Bacteroides caecimuris culture supernatant compared with uninoculated broth

Bacteroides caecimuris is an anaerobic Gram-negative bacterium isolated from the mouse caecum. It was grown anaerobically in modified brain heart infusion broth with mucin until growth plateaued. Its cell-free supernatant is compared with sterile medium handled the same way, so increases mark bacterial products and decreases mark consumed medium components.

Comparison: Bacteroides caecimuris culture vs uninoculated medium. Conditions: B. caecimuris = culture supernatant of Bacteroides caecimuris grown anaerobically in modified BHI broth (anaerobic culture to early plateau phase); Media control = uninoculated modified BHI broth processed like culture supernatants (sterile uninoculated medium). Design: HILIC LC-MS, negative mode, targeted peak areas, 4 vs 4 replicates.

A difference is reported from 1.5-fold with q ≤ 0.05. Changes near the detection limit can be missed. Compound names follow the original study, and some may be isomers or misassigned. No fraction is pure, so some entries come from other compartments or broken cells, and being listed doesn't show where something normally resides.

Of 110 compounds compared, 30 were higher and 13 lower in “B. caecimuris” than in “Media control”.

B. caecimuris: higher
Compound,Factor,Same direction in
Glutamine,200-fold,4/4
Glutathione,50-fold,4/4
Fumaric acid,42-fold,4/4
Deoxyuridine,36-fold,4/4
Ribose,17-fold,4/4
Thymidine,16-fold,4/4
Dihydroorotic acid,16-fold,4/4
N-Acetylcysteine,16-fold,4/4
Succinic acid,13-fold,4/4
N-Acetylleucine,10-fold,4/4
Thymine,9.9-fold,4/4
N-Acetylserine,9.8-fold,4/4
N-Acetyltryptophan,9.1-fold,4/4
Cysteine,6.9-fold,4/4
Proline,6.5-fold,4/4
Phosphoethanolamine,5.4-fold,4/4
N-Acetylphenylalanine,2.9-fold,4/4
Xanthine,2.6-fold,4/4
Glucose 6-phosphate,2.5-fold,4/4
Phosphoserine,2.3-fold,4/4
Glutamic acid,2.2-fold,4/4
Adenine,2.1-fold,4/4
Histidine,1.9-fold,4/4
Pantothenic acid,1.9-fold,4/4
Guanosine,1.9-fold,4/4
N-Acetylmethionine,1.8-fold,4/4
Uridine,1.8-fold,4/4
Valine,1.7-fold,4/4
Threonine,1.6-fold,4/4
Aspartic acid,1.6-fold,4/4

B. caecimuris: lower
Molecule,Factor,Same direction in
Guanine,19-fold,4/4
Asparagine,13-fold,4/4
Hypoxanthine,9.3-fold,4/4
12-Hydroxylauric acid,7.3-fold,4/4
10-Hydroxydecanoic acid,6.9-fold,4/4
Cytidine,2.8-fold,3/3
CMP,2.5-fold,4/4
Indoxyl sulfate,2.5-fold,4/4
Hippuric acid,2.3-fold,4/4
Maleamic acid,2.3-fold,4/4
AMP,2.3-fold,4/4
Biotin,1.8-fold,4/4
Adenosine,1.7-fold,4/4

Succinic and fumaric acids both rise; succinate is a typical fermentation product of Bacteroides. Glutamine shows the largest increase. Guanine, hypoxanthine and asparagine are among the compounds depleted.